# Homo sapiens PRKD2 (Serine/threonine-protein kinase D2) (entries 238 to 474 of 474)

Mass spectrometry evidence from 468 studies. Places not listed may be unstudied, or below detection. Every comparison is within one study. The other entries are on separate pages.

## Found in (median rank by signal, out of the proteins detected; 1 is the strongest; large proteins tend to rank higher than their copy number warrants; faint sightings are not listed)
- Ewing sarcoma cells  no. 4400 of 7300 (1 study)
- MelJuSo cells  no. 4200 of 6700 (1 study)
- jejunal enteroids  no. 4200 of 6700 (1 study)
- breast tumor  no. 4200 of 6700 (1 study)
- Huh7 cells (Homo sapiens with SARS coronavirus)  no. 4100 of 6500 (1 study)
- ovarian tumor  no. 4600 of 8100 (2 studies, 4600 to 4700)
- HEK293T cells  no. 4400 of 7300 (17 studies, middle half 3300 to 4600)
- KG-1 cells  no. 4000 of 6000 (1 study)
- TT cells  no. 4600 of 8100 (1 study)
- Panc 10.05 cells  no. 3800 of 5500 (1 study)
- A549-ACE2 cells (Homo sapiens with Severe acute respiratory syndrome-related coronavirus)  no. 3900 of 5700 (1 study)
- SNU-C5 cells  no. 4600 of 8000 (1 study)
- MD55A3 cells  no. 4600 of 7700 (1 study)
- GAMG cells  no. 4200 of 6600 (1 study)
- A549-ACE2 cells  no. 3900 of 5700 (1 study)
- metastatic pancreatic ductal adenocarcinoma tumor  no. 4400 of 7000 (1 study)
- SUM159PT cells  no. 4300 of 6800 (2 studies, 3700 to 4900)
- iPSC-derived cardiac cells  no. 4300 of 6800 (1 study)
- iPSC-derived neural cells  no. 4800 of 8300 (1 study)
- EOL-1 cells  no. 4000 of 5900 (1 study)
- iPSC-derived macrophages  no. 5000 of 9100 (1 study)
- patient-derived tumoroids  no. 4300 of 6600 (1 study)
- IMR-90 cells  no. 4600 of 7500 (1 study)
- OVCAR-3 cells  no. 5000 of 8700 (2 studies, 4100 to 5800)
- cholangiocytes  no. 4600 of 7500 (1 study)
- ARPE-19 cells  no. 4900 of 8300 (1 study)
- T-ALL cells  no. 4700 of 7500 (1 study)
- lymphoma cell lines  no. 5200 of 9100 (1 study)
- fibroblasts (Homo sapiens with human cytomegalovirus)  no. 4400 of 6600 (1 study)
- SH-SY5Y cells  no. 4700 of 7500 (9 studies, middle half 3800 to 5100)
- osteosarcoma cells  no. 4600 of 7100 (1 study)
- SW1463 cells  no. 5100 of 8600 (1 study)
- HMC3 cells  no. 5000 of 8200 (1 study)
- PEO1 cells  no. 4400 of 6300 (1 study)
- bone marrow mesenchymal stem cells  no. 4600 of 7100 (1 study)
- jejunal mucosa  no. 4500 of 6400 (1 study)
- KYSE-270 cells  no. 5100 of 8300 (1 study)
- A673 cells  no. 4400 of 6300 (1 study)
- MCF7 and T47D cells  no. 4800 of 7400 (1 study)
- KM12SM cells  no. 4600 of 6700 (1 study)
- breast  no. 4800 of 7300 (1 study)
- OV81.2 cells  no. 4800 of 7200 (1 study)
- MIA PaCa-2 cells  no. 4600 of 6700 (2 studies, 3400 to 5900)
- KM12C cells  no. 4700 of 6800 (1 study)
- cancer cell lines  no. 4900 of 7300 (1 study)
- HepG2 cells  no. 5200 of 8200 (4 studies, 4200 to 5900)
- glioma stem cells  no. 5300 of 8500 (2 studies, 3800 to 6900)
- SU.86.86 cells  no. 5200 of 7900 (1 study)
- HFFF-TERT fibroblasts  no. 4900 of 7000 (1 study)
- SK-N-BE(2) cells  no. 5100 of 7600 (1 study)
- renal proximal tubular epithelial cells  no. 5100 of 7500 (1 study)
- A431 cells  no. 5200 of 7900 (1 study)
- glioblastoma cells  no. 5500 of 8700 (2 studies, 4700 to 6200)
- prostate cancer cells  no. 5400 of 8400 (2 studies, 4900 to 5900)
- HFFF-TERT fibroblasts (Homo sapiens with Vaccinia virus)  no. 5000 of 7200 (1 study)
- renal proximal tubular epithelial cells (Homo sapiens with BK polyomavirus)  no. 5100 of 7500 (1 study)
- HT-1080 cells  no. 5500 of 8500 (2 studies, 5300 to 5700)
- Huh7 cells (Homo sapiens with Severe acute respiratory syndrome coronavirus 2)  no. 5200 of 7600 (1 study)
- Merkel cell carcinoma xenograft tumor (Homo sapiens with Mus musculus)  no. 6500 of 11000 (1 study)
- LNCaP cells  no. 6000 of 8800 (1 study)
- NCI-H660 cells  no. 6500 of 9500 (1 study)

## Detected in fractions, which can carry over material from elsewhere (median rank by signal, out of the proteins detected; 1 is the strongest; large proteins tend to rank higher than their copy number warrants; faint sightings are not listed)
- plasma cells, cell surface  no. 500 of 3500 (1 study)
- RPE1 cells, DNA-protein cross-links  no. 600 of 2200 (1 study)
- Jurkat cells, extracellular vesicles  no. 1400 of 4600 (1 study)
- IMR-90 cells, insoluble fraction  no. 1800 of 7300 (1 study)
- A549 cells, early endosomes (Homo sapiens with Influenza A virus)  no. 1900 of 7400 (1 study)

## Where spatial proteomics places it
- cytosol  NCI-H1975 cells, NCI-H2009 cells, A549 cells
- cytosol, including cytoskeleton  HCC827 cells, MCF7 cells, NCI-H322 cells, U251 cells

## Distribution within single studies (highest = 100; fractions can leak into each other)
- haematopoietic and lymphoid cancer cell lines 100, kidney cancer cell lines 71, thyroid cancer cells 65, biliary tract cancer cell lines 64, down to pleura cancer cell lines 33
- KOPN-8 cells cell surface 100, TOM-1 cells cell surface 64, EBV B lymphoblastoid cells cell surface 61, REH cells cell surface 47, down to BEL-1 cells cell surface 18
- KG-1a cells 100, SET-2 cells 67, SD-1 cells 63, NB4 cells 55, down to Kasumi-1 cells 6
- KOPN-8 cells 100, P12-ICHIKAWA cells 91, ALL-PO cells 89, TALL-104 cells 85, down to TANOUE cells 35
- COR-L24 cells 100, TT cells 45, KYSE-270 cells 29, SU.86.86 cells 26
- SW1990 cells 100, HPAC cells 97, Panc 10.05 cells 55, PANC-1 cells 34, down to AsPC-1 cells 18
- MOLM-16 cells 100, K562 cells 33, NOMO-1 cells 19
- fractions of HEK293T cells: REEP5-positive ER membrane vesicles 100, microsomes 51, whole 28

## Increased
- human A549 cells; NS1 G184R vs NS1 G184 virus (F103/M106 background): 2.2-fold (n=6)
- human A549 cells; NS1 G184R vs NS1 G184 virus (dsRNA-binding mutant, F103/M106 background): 1.8-fold (n=6)
- human A549 cells expressing doxycycline-induced V5-tagged proteins; IFNα (500 U/ml, 16 h) vs no IFNα, in V5-EGFP expressing cells: 2.4-fold (n=3)
- human A549 cells with doxycycline-induced expression of a V5-tagged protein; interferon alpha (500 U/mL, 16 h) vs untreated, in eGFP-expressing cells: 3.6-fold (n=3)
- human A549 lung epithelial cells carrying an ISG15-promoter Renilla reporter (AIR cells); wild-type IFN-beta 10x vs mock: 2.3-fold (n=3)
- human A549 lung epithelial cells carrying an ISG15-promoter Renilla reporter (AIR cells); IFN-beta deltaS13 1x vs mock: 2-fold (n=3)
- human A549 lung epithelial cells carrying an ISG15-promoter Renilla reporter (AIR cells); IFN-beta deltaS13 10x vs mock: 4.1-fold (n=3)
- human stem cell-derived lung alveolar type II epithelial cells; nsp15 H235A EndoU mutant vs wild-type SARS-CoV-2 (72 h): 2-fold (n=3)
- human stem cell-derived lung alveolar type II epithelial cells; nsp15 K290A EndoU mutant vs wild-type SARS-CoV-2 (72 h): 2.1-fold (n=3)
- human acute myeloid leukaemia cells; TGS1 knockdown vs control shRNA: 1.6-fold (n=3)
- human Calu-3 cells; SARS-CoV-2 infection (24 h) vs mock: 1.7-fold (n=3)
- human Calu-3 lung adenocarcinoma cells; ancestral SARS-CoV-2 (3 days) vs UV-inactivated ancestral virus: 1.4-fold (n=3)
- human Calu-3 lung adenocarcinoma cells; ancestral SARS-CoV-2 (3 days) vs not infected: 1.5-fold (n=3)
- human Calu-3 lung adenocarcinoma cells; alpha variant SARS-CoV-2 (3 days) vs not infected: 1.4-fold (n=3)
- human Calu-3 lung adenocarcinoma cells; alpha variant SARS-CoV-2 (7 days) vs not infected: 1.4-fold (n=3)
- human gingival fibroblasts cultured in vitro; HSV-1 infection 36 h vs 0 h: 1.7-fold (n=3)
- human gingival fibroblasts cultured in vitro; HSV-1 infection 48 h vs 0 h: 1.8-fold (n=3)
- human gingival fibroblasts cultured in vitro; HSV-1 infection 72 h vs 0 h: 1.9-fold (n=3)
- human HAP1 cells; USP18 knockout vs wild type, both treated with IFN: quantified only in KO + IFN (n=3)
- human HAP1 cells; IFNα2a vs untreated, in USP18 knockout: quantified only in KO + IFN (n=3)
- human HFF-1 foreskin fibroblasts; HCMV infection (48 h) vs mock, in ZAP knockout cells: 1.5-fold (n=4)
- human HL-60 clone 15 cells; sodium butyrate plus IL-5 (5 days) vs undifferentiated: 2.4-fold (n=4)
- human JeKo-1 mantle cell lymphoma cells with CRISPR activation; CTL019 CAR-T cells (3 days) vs no CAR-T cells, non-targeting control: 1.9-fold (n=3)
- human K029A melanoma cells; chronic BRAF-inhibitor resistant vs parental, both DMSO-treated: 1.4-fold (n=3)
- human KASUMI-2 acute lymphoblastic leukemia cells; triciribine (24 h) vs DMSO (24 h): 1.4-fold (n=4)
- liver tissue from patients with hepatocellular carcinoma; hepatocellular carcinoma tumor vs adjacent non-tumor tissue: 1.9-fold (n=124)
- laser-microdissected cells from FFPE lymph node tissue of a patient with composite lymphoma; classical Hodgkin lymphoma cells vs small lymphocytic lymphoma cells: quantified only in cHL (n=4, technical repeats)
- human MDA-MB-231 breast cancer cells; palbociclib (7 days) vs DMSO, in serum-containing medium: 1.4-fold (n=2)
- in vitro differentiated human SGBS adipocytes; 10 µM TCBPA vs DMSO (8 days): 1.7-fold (n=4)
- human SH-SY5Y neuroblastoma cells; differentiated vs undifferentiated, wild type: 2-fold (n=3)
- human SH-SY5Y neuroblastoma cells; retinoic acid in 10% FBS for 6 days vs undifferentiated: 1.5-fold (n=3)
- human SH-SY5Y neuroblastoma cells; retinoic acid then retinoic acid plus TPA in 10% FBS for 6 days vs undifferentiated: 2-fold (n=3)
- human SH-SY5Y neuroblastoma cells; retinoic acid in 3% FBS for 6 days vs undifferentiated: 1.5-fold (n=3)
- human SK-N-BE2 neuroblastoma cells expressing Cas9; MPP8 knockout vs non-targeting control: quantified only in MPP8 knockout (n=3)
- human SNU-C5 colorectal cancer cells; IFNγ priming vs no priming, both infected with EPEC-0 for 2 h: 1.3-fold (n=2)
- human TC-32 Ewing sarcoma cells with doxycycline-inducible EWSR1-FLI1 shRNA; doxycycline-induced EWSR1-FLI1 knockdown vs untreated: 1.5-fold (n=3)
- human THP-1 cells; Semliki Forest virus infection vs mock: 1.9-fold (n=4)
- PMA-differentiated human THP-1 macrophages; MVA infection (12 h) vs mock-infected (12 h): 1.4-fold (n=2)
- tissue-engineered human veins; reconditioning with whole blood vs decellularized: 1.4-fold (n=15)

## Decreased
- human 22Rv1 prostate cancer cells vs human RWPE-1 benign prostate epithelial cells; 22Rv1 prostate cancer cells vs benign RWPE-1 cells, both in MEM: 2.6-fold (n=3)
- extracellular vesicles isolated from human amniotic fluid; term vs second trimester gestation: 6.8-fold (n=6)
- primary B cells isolated from human peripheral blood and cultured; EBV infection (4 days) vs uninfected: 1.5-fold (n=3)
- primary B cells isolated from human peripheral blood and cultured; EBV infection (7 days) vs uninfected: 1.6-fold (n=3)
- primary B cells isolated from human peripheral blood and cultured; EBV infection (14 days) vs uninfected: 1.5-fold (n=3)
- primary B cells isolated from human peripheral blood and cultured; EBV infection (28 days) vs uninfected: 1.4-fold (n=3)
- 10-week cortical organoids differentiated from human induced pluripotent stem cells vs human induced pluripotent stem cells (UCLiOO017-A-1 line); cortical organoids (IDMA medium) vs undifferentiated iPSCs: 7.5-fold (n=3)
- 10-week cortical organoids differentiated from human induced pluripotent stem cells vs human induced pluripotent stem cells (UCLiOO017-A-1 line); cortical organoids (BrainPhys medium) vs undifferentiated iPSCs: 5.7-fold (n=3)
- embryoid bodies differentiated from human hi12 iPSCs vs human hi12 induced pluripotent stem cells; embryoid bodies vs iPSCs: 1.3-fold (n=3)
- proliferative early-passage human IMR90 lung fibroblasts; DMAG-17 (3 days) vs untreated: 1.9-fold (n=3)
- H9 human embryonic stem cells differentiating into induced neurons by NGN2 induction; day 6 vs day 0 of neuronal differentiation: 1.5-fold (n=2)
- H9 human embryonic stem cells differentiating into induced neurons by NGN2 induction; day 10 vs day 0 of neuronal differentiation: 1.4-fold (n=2)
- H9 human embryonic stem cells differentiating into induced neurons by NGN2 induction; day 12 vs day 0 of neuronal differentiation: 1.4-fold (n=2)
- human iPSC-derived cells carrying doxycycline-inducible NGN2, cultured feeder-free; day 7 of neuronal induction vs undifferentiated iPSCs: 1.6-fold (n=3)
- human iPSC-derived cells carrying doxycycline-inducible NGN2, cultured feeder-free; day 14 of neuronal induction vs undifferentiated iPSCs: 1.8-fold (n=3)
- human iPSC-derived cardiomyocytes; day 60 vs day 5 of maturation, wild type: quantified only in WT day 5 (n=3)
- human KOLF2.1J iPSCs differentiated into neurons in culture; day 7 of neuronal differentiation vs undifferentiated iPSCs: 1.5-fold (n=5)
- human KOLF2.1J iPSCs differentiated into neurons in culture; day 10 of neuronal differentiation vs undifferentiated iPSCs: 1.8-fold (n=5)
- human KOLF2.1J iPSCs differentiated into neurons in culture; day 14 of neuronal differentiation vs undifferentiated iPSCs: 2.2-fold (n=5)
- human KOLF2.1J iPSCs differentiated into neurons in culture; day 21 of neuronal differentiation vs undifferentiated iPSCs: 2.4-fold (n=5)
- human Ff-I01 iPSCs differentiated into hepatocyte-like cells in 2D culture; day 11 of differentiation vs day 0 iPSCs: 1.6-fold (n=3)
- human Ff-I01 iPSCs differentiated into hepatocyte-like cells in 2D culture; day 13 of differentiation vs day 0 iPSCs: 2-fold (n=3)
- human Ff-I01 iPSCs differentiated into hepatocyte-like cells in 2D culture; day 17 of differentiation vs day 0 iPSCs: 1.5-fold (n=2)
- human Ff-I01 iPSCs differentiated into hepatocyte-like cells in 2D culture; day 21 of differentiation vs day 0 iPSCs: 1.4-fold (n=3)
- formalin-fixed paraffin-embedded liver tissue from patients with hepatocellular carcinoma; lymphocyte-rich hepatocellular carcinoma vs adjacent normal tissue: 2.9-fold (n=13)
- human LM3 hepatocellular carcinoma cells; MALAT1 knockdown vs negative control: 1.7-fold (n=3)
- human LNCaP prostate cancer cells vs human RWPE-1 benign prostate epithelial cells; LNCaP prostate cancer cells vs benign RWPE-1 cells, both in MEM: 5.3-fold (n=3)
- human MCF7 breast cancer cells; tamoxifen-resistant (TAMR) vs parental, both serum-starved and unstimulated: 1.6-fold (n=3)
- human MCF7 breast cancer cells; tamoxifen-resistant (TAMR) cells with 4-hydroxytamoxifen vs parental cells in normal medium: 1.5-fold (n=3)
- Mel-167 circulating melanoma tumor cell line with doxycycline-inducible CTTN shRNA; doxycycline-induced CTTN knockdown vs uninduced: 1.5-fold (n=3)
- human OE33 oesophageal adenocarcinoma cells; radioresistant OE33R vs parental radiosensitive OE33P: 1.6-fold (n=4)
- human PaTu-8902 pancreatic cancer cells; 500 nM brequinar (7 days) vs DMSO: 2-fold (n=3)
- human PaTu-8902 pancreatic cancer cells; 5 uM brequinar (7 days) vs DMSO: 2.1-fold (n=3)
- human PC3 prostate cancer cells vs human RWPE-1 benign prostate epithelial cells; PC3 prostate cancer cells vs benign RWPE-1 cells, both in MEM: 1.8-fold (n=3)
- in vitro stimulated primary human T cells; chronic vs acute stimulation at day 8: 1.6-fold (n=3)
- PMA-differentiated human THP-1 macrophages vs human THP-1 cells; PMA-differentiated M0 macrophages vs undifferentiated THP-1 monocytes: 2.2-fold (n=3)

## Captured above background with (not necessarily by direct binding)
- anti-HA pull-downs from human A549 cells expressing HA-tagged viral proteins; HA-SARS-CoV ORF9b pull-down vs control pull-down: 2.2-fold (n=4)
- immunoprecipitates from human chronic lymphocytic leukemia cells vs immunoprecipitates from human B-cell lysates; TCL1A antibody pull-down vs IgG isotype control: quantified only in CLL TCL1A IP (n=3)
- streptavidin pull-downs of BioID-labelled proteins from human Flp-In T-REx 293 cells; UXT BioID vs EGFP BioID, with FBS: 2-fold (n=3)
- anti-FLAG pull-downs from human Flp-In T-REx HEK293 cells inducibly expressing V5-FLAG-tagged GCase or empty vector; wild-type GCase pull-down vs empty vector control: 4.1-fold (n=2)
- anti-FLAG pull-downs from human Flp-In T-REx HEK293 cells inducibly expressing V5-FLAG-tagged GCase or empty vector; E326K GCase pull-down vs empty vector control: 4.1-fold (n=2)
- anti-FLAG pull-downs from human Flp-In T-REx HEK293 cells inducibly expressing V5-FLAG-tagged GCase or empty vector; L444P GCase pull-down vs empty vector control: 4.2-fold (n=2)
- anti-FLAG pull-downs from human HEK293T cells; FLAG-SCRIB pull-down vs control pull-down: quantified only in SCRIB bait (n=9)
- anti-GFP pull-downs from human HEK293T cells transiently expressing GFP-fusion proteins; GFP-TRIB3 pull-down vs GFP alone: 33-fold (n=3)
- anti-GFP pull-downs from human HEK293T cells transiently expressing GFP-fusion proteins; GFP-TRIB3 N-terminal deletion pull-down vs GFP alone: 24-fold (n=3)
- anti-GFP pull-downs from human HEK293T cells transiently expressing GFP-fusion proteins; GFP-TRIB3 C-terminal deletion pull-down vs GFP alone: 50-fold (n=3)
- streptavidin pull-downs of APEX2-labelled proteins from human HEK293T cells expressing APEX2 fusion constructs; wild-type ZFP36L1-APEX2 pull-down vs GFP-APEX2 control: 2-fold (n=3)
- anti-FLAG pull-downs from human HKE3 colorectal cancer cells; FLAG-PRKD1 pull-down vs empty vector pull-down: 2.9-fold (n=6)
- RNA-binding protein pull-downs from human Jurkat T cells co-incubated with EVs from RBE cells; EV RNA-tagged pull-down vs control, 1 h co-incubation: 2.2-fold (n=3)
- anti-HA pull-downs from human MCF-10A cells; HA-PEAK3 pull-down vs empty vector pull-down, no EGF: quantified only in PEAK3 no EGF (n=3)
- anti-HA pull-downs from human MCF-10A cells; HA-PEAK3 pull-down vs empty vector pull-down, both with EGF for 5 min: quantified only in PEAK3 EGF (n=3)
- immunoprecipitates from oocyte-like cells differentiated from human H9 embryonic stem cells with BMP4 and BOLL overexpression; anti-BOLL pull-down vs IgG control pull-down: quantified only in anti-BOLL (n=2)

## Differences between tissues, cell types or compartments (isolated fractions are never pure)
- Homo sapiens A549 cells; late vs early endosomes, infected without amphotericin B: 1.5-fold lower (n=3)
- Homo sapiens CD4+ T cells; nucleus vs cytosol, resting cells: 3.1-fold lower (n=3)
- Homo sapiens CD4+ T cells; membrane/organelle fraction vs cytosol, resting cells: 2.9-fold lower (n=3)
- Homo sapiens; fibroblasts vs iPSCs: 1.6-fold lower (n=3)
- Homo sapiens; foreskin fibroblasts vs HS980 embryonic stem cells: 1.3-fold higher (n=3)
- Homo sapiens; immortalized HCMEC/D3 cells vs primary HBMVEC: 2.8-fold lower (n=3)
- Homo sapiens; HLE cells vs PH5CH hepatocytes: 1.7-fold higher (n=3)
- Homo sapiens; HT-29 cells vs iPSCs: 1.6-fold higher (n=3)
- Homo sapiens; HUVECs vs iPSCs: 2.1-fold higher (n=3)
- extracellular vesicles from conditioned medium of human Jurkat cells; 30,000 g pellet vs 10,000 g pellet: 1.6-fold higher (n=3)
- extracellular vesicles from conditioned medium of human Jurkat cells; 100,000 g pellet vs 10,000 g pellet: 2.3-fold higher (n=3)

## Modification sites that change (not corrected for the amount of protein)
- S197 phosphorylation (Q9BZL6): human A549-ACE2 cells; SARS-CoV-2 infection (24 h) vs mock: 4.6-fold higher (n=3)
- S197 phosphorylation (Q9BZL6): human ACHN kidney cancer cells with RICTOR shRNA vs human ACHN kidney cancer cells with scrambled shRNA; RICTOR shRNA vs scrambled shRNA, both not irradiated: 2.2-fold lower (n=4)
- S197 phosphorylation (Q9BZL6): human H1975 lung adenocarcinoma cells; osimertinib-resistant AZR4 vs sensitive parental, both treated with 50 nM osimertinib for 1 h: 2-fold higher (n=3)
- S197 phosphorylation (Q9BZL6): human foreskin fibroblast HFF-1 cells; monkeypox virus infection (24 h) vs mock: 2.4-fold higher (n=5)
- S197 phosphorylation (Q9BZL6): human OVCAR5 ovarian cancer cells; cisplatin for 24 h vs untreated, V5 control cells: 2.3-fold higher (n=4)
- S197 phosphorylation (Q9BZL6): differentiated human SGBS adipocytes at day 12; 2 µM rosiglitazone vs solvent control: 2-fold lower (n=4)
- S197 phosphorylation (Q9BZL6): orthotopic xenograft tumours of human HPAF-II pancreatic cancer cells in NSG mice; ETC-159 (56 h) vs vehicle: 1.9-fold higher (n=5)
- S198 phosphorylation (Q9BZL6): human cardiac myocytes (HCM) in culture; 10% serum (10 min) vs untreated: 3.7-fold higher (n=4)
- S198 phosphorylation (Q9BZL6): human HepG2 cells; 10% serum (10 min) vs untreated: 1.7-fold higher (n=4)
- S198 phosphorylation (Q9BZL6): human MIA PaCa-2 cells; 10% serum (10 min) vs untreated: 2-fold higher (n=4)
- S200 phosphorylation (Q9BZL6): human foreskin fibroblast HFF-1 cells; monkeypox virus infection (24 h) vs mock: 1.9-fold higher (n=5)
- S203 phosphorylation (Q9BZL6): human OVCAR5 ovarian cancer cells; cisplatin for 24 h vs untreated, V5-CT45 cells: quantified only in CT45 cisplatin 24h (n=4)
- S206 phosphorylation (Q9BZL6): human HaCaT cells; 10% serum (10 min) vs untreated: 11-fold higher (n=4)
- S206 phosphorylation (Q9BZL6): human iPSC-derived alveolar epithelial type 2 cells carrying doxycycline-inducible KRAS G12D; doxycycline-induced KRAS G12D vs vehicle: 1.3-fold lower (n=4)
- S206 phosphorylation (Q9BZL6): human ML-1 cells; 10% serum (10 min) vs untreated: 2.6-fold higher (n=4)
- S212 phosphorylation (Q9BZL6): human SW-480 colorectal adenocarcinoma cells; LB-100 (4 µM, 12 h) vs untreated: 1.7-fold higher (n=4)
- S214 phosphorylation (Q9BZL6): human BL-2 Burkitt lymphoma cells; 30 min anti-IgM stimulation vs unstimulated, both with DMSO solvent: 1.4-fold higher (n=2)
- S214 phosphorylation (Q9BZL6): human BT-474 cells; 10% serum (10 min) vs untreated: 3.8-fold higher (n=4)
- S214 phosphorylation (Q9BZL6): human cardiac myocytes (HCM) in culture; 10% serum (10 min) vs untreated: 4.9-fold higher (n=4)
- S214 phosphorylation (Q9BZL6): human DLD-1 cells; 10% serum (10 min) vs untreated: 3.4-fold higher (n=4)
- S214 phosphorylation (Q9BZL6): human HaCaT cells; 10% serum (10 min) vs untreated: 5.5-fold higher (n=4)
- S214 phosphorylation (Q9BZL6): human ML-1 cells; 10% serum (10 min) vs untreated: 23-fold higher (n=4)
- S214 phosphorylation (Q9BZL6): human OVCAR5 ovarian cancer cells; cisplatin for 24 h vs untreated, V5-CT45 cells: quantified only in CT45 untreated (n=4)
- S214 phosphorylation (Q9BZL6): human skin-derived mast cells cultured from skin; SCF (8 min) vs untreated: quantified only in SCF 8 min (n=3)
- S214 phosphorylation (Q9BZL6): human skin-derived mast cells cultured from foreskin tissue; SCF (8 min) vs untreated: quantified only in SCF 8 min (n=3)
- S214 phosphorylation (Q9BZL6): human pluripotent stem cells differentiating into cerebral organoids; 8 days vs 0 min of differentiation: 1.6-fold higher (n=4)
- S214 phosphorylation (Q9BZL6): human WTC11 induced pluripotent stem cells in pluripotency medium; hypertonic shock for 5 min vs untreated control: 4.1-fold higher (n=4)
- S225 phosphorylation (Q9BZL6): human D425 medulloblastoma cells; Prostetin (250 nM, 1 h) vs DMSO, both stimulated with bFGF: 1.4-fold higher (n=3)
- S225 phosphorylation (Q9BZL6): human retinal pigment epithelial cells; okadaic acid vs untreated: 1.5-fold higher (n=3)
- S236 phosphorylation (Q9BZL6): human BL-2 Burkitt lymphoma cells; 30 min anti-IgM stimulation vs unstimulated, both with DMSO solvent: 1.6-fold higher (n=2)
- S236 phosphorylation (Q9BZL6): human PANC-1 pancreatic carcinoma cells; vvDD-IL2 vaccinia virus infection vs mock: 1.3-fold higher (n=4)
- S241 phosphorylation (Q9BZL6): human BL-2 Burkitt lymphoma cells; 30 min anti-IgM stimulation vs unstimulated, both with DMSO solvent: 1.4-fold higher (n=2)
- S374 phosphorylation (Q9BZL6): human retinal pigment epithelial cells; okadaic acid vs untreated: 2.6-fold higher (n=3)
- S374 phosphorylation (Q9BZL6): human RPE1 epithelial cells; DYRK1B-SFB overexpression (doxycycline, 36 h) vs DYRK1B control line: 1.3-fold higher (n=2)
- S375 phosphorylation (Q9BZL6): human cardiac myocytes (HCM) in culture; 10% serum (10 min) vs untreated: 2.6-fold higher (n=4)
- S375 phosphorylation (Q9BZL6): human DLD-1 cells; 10% serum (10 min) vs untreated: 2.5-fold higher (n=4)
- S375 phosphorylation (Q9BZL6): human HaCaT cells; 10% serum (10 min) vs untreated: 1.8-fold higher (n=4)
- S375 phosphorylation (Q9BZL6): human ML-1 cells; 10% serum (10 min) vs untreated: 3.7-fold higher (n=4)
- S396 phosphorylation (Q9BZL6): human pluripotent stem cells differentiating into cerebral organoids; 1 day vs 0 min of differentiation: 1.3-fold lower (n=4)
- S518 phosphorylation (Q9BZL6): human cardiac myocytes (HCM) in culture; 10% serum (10 min) vs untreated: 7.3-fold higher (n=4)
- S518 phosphorylation (Q9BZL6): human DLD-1 cells; 10% serum (10 min) vs untreated: 8.4-fold higher (n=4)
- S518 phosphorylation (Q9BZL6): human HaCaT cells; 10% serum (10 min) vs untreated: 5.3-fold higher (n=4)
- S518 phosphorylation (Q9BZL6): human ML-1 cells; 10% serum (10 min) vs untreated: 16-fold higher (n=4)
- S706 and/or T714 phosphorylation (Q9BZL6): human ML-1 cells; 10% serum (10 min) vs untreated: 2.5-fold higher (n=4)
- S710 phosphorylation (Q9BZL6): washed blood platelets from healthy adult volunteers; CRP-XL (10 µg/ml, 5 min) vs resting: 29-fold higher (n=5)
- S710 phosphorylation (Q9BZL6): human BT-474 cells; 10% serum (10 min) vs untreated: 2.4-fold lower (n=4)
- S710 phosphorylation (Q9BZL6): human DLD-1 cells; 10% serum (10 min) vs untreated: 1.5-fold higher (n=4)
- S710 phosphorylation (Q9BZL6): human ML-1 cells; 10% serum (10 min) vs untreated: 2.7-fold higher (n=4)
- S710 phosphorylation (Q9BZL6): human retinal pigment epithelial cells; USP7 inhibitor (2 h) vs untreated: 1.3-fold higher (n=3)
- S710 phosphorylation (Q9BZL6): human retinal pigment epithelial cells; okadaic acid vs untreated: 1.7-fold higher (n=3)
- S876 phosphorylation (Q9BZL6): human BT-474 cells; 10% serum (10 min) vs untreated: 2.4-fold lower (n=4)
- S876 phosphorylation (Q9BZL6): human DLD-1 cells; 10% serum (10 min) vs untreated: 1.5-fold higher (n=4)
- S876 phosphorylation (Q9BZL6): human MIA PaCa-2 cells; 10% serum (10 min) vs untreated: 1.9-fold lower (n=4)
- S876 phosphorylation (Q9BZL6): human ML-1 cells; 10% serum (10 min) vs untreated: 3.2-fold higher (n=4)
- T199 phosphorylation (Q9BZL6): human ACHN kidney cancer cells with RICTOR shRNA vs human ACHN kidney cancer cells with scrambled shRNA; RICTOR shRNA vs scrambled shRNA, both not irradiated: 2.2-fold lower (n=4)
- T199 phosphorylation (Q9BZL6): human HCT116 cells; Salmonella infection (30 min) vs uninfected: 2.1-fold higher (n=3)
- Y378 phosphotyrosine (Q9BZL6): human TMD8 lymphoma cells expressing BTK; BTK L528W vs wild-type BTK, both DMSO-treated: 1.8-fold higher (n=2)
- Y378 phosphotyrosine (Q9BZL6): human TMD8 lymphoma cells expressing BTK; pirtobrutinib vs DMSO in BTK L528W cells: 1.8-fold higher (n=3)
- Y717 phosphorylation (Q9BZL6): human BT-474 cells; 10% serum (10 min) vs untreated: 15-fold higher (n=4)